**RABAC1 (Prenylated Rab acceptor protein 1), Bos taurus**

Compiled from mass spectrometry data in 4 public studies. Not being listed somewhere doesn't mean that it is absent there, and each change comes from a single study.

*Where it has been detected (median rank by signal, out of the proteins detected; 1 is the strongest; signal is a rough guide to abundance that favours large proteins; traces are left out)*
submandibular gland | #380 of 3100 (1 study)
myoblasts | #1200 of 4800 (1 study)
cumulus cells | #1400 of 2100 (1 study)
MDBK cells | #2200 of 3100 (1 study)